## FBP1, Fructose-1,6-bisphosphatase 1 in Sus scrofa

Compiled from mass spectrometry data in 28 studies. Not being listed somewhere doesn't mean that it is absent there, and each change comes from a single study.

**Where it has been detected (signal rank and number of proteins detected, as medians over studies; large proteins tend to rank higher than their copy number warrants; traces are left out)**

kidney | no. 24 of 3300 (1 study)
liver | no. 33 of 3700 (2 studies, 26 to 40)
liver | no. 34 of 1500 (1 study)
fermented sausage (Sus scrofa with Lactococcus lactis) | no. 82 of 1900 (1 study)
duodenum | no. 240 of 3500 (1 study)
pancreas | no. 360 of 6500 (2 studies, 220 to 490)
jejunum | no. 170 of 1300 (1 study)
stomach pylorus | no. 270 of 3000 (1 study)
jejunum | no. 470 of 3500 (1 study)
small intestine submucosa | no. 350 of 1300 (1 study)
left atrium | no. 790 of 5200 (1 study)
pituitary gland | no. 910 of 6400 (1 study)
right atrium | no. 930 of 5200 (1 study)
jejunum (Sus scrofa domesticus with Porcine epidemic diarrhea virus) | no. 610 of 1300 (1 study)
ileum | no. 1000 of 3300 (1 study)
granulosa cells | no. 1100 of 3100 (1 study)
left ventricle | no. 1600 of 5000 (1 study)
cecum | no. 1400 of 3500 (1 study)
breast | no. 1100 of 2200 (1 study)
lung | no. 1900 of 6100 (1 study)
distal colon | no. 1300 of 3200 (1 study)
glomerulus | no. 880 of 1400 (1 study)
adenohypophysis | no. 1200 of 2600 (1 study)
lung | no. 1600 of 4600 (1 study)
right ventricle | no. 1800 of 5000 (1 study)
vocal fold | no. 1100 of 1600 (1 study)
lung lower lobe | no. 1600 of 3200 (1 study)
heart | no. 1500 of 2400 (1 study)
artery | no. 1400 of 2100 (1 study)
lung upper lobe | no. 1700 of 2900 (1 study)
heart left ventricle | no. 2100 of 3500 (1 study)
endometrium | no. 2700 of 5100 (1 study)
pancreatic ductal organoids | no. 3500 of 8300 (1 study)
anterior pituitary cells | no. 4300 of 6400 (1 study)

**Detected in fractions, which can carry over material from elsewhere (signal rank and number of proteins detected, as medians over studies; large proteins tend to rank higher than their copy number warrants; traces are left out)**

liver, cytosol | no. 20 of 1300 (1 study)
liver, microsomes | no. 34 of 1600 (1 study)
liver, microsomes | no. 59 of 1000 (2 studies, 49 to 69)
artery, decellularized extracellular matrix | no. 630 of 2400 (1 study)

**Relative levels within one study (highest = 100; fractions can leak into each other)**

left atrium 100, right atrium 82, left ventricle 26, right ventricle 23

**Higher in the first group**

blood plasma of female Yorkshire pigs depleted of abundant proteins, 36 h into the experiment | abdominal sepsis with early APRV vs sham laparotomy | 15x (n=4)

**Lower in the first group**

jejunum of 7-day-old piglets | PEDV infection vs uninfected control | 5.6x (n=7)

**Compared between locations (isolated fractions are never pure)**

gastrointestinal mucus of adult pig | jejunum vs proximal colon | 1.4x higher (n=3)
heart tissue biopsies of pigs | left atrium vs left ventricle | 3.3x higher (n=3)
heart tissue biopsies of pigs | right atrium vs right ventricle | 3.4x higher (n=3)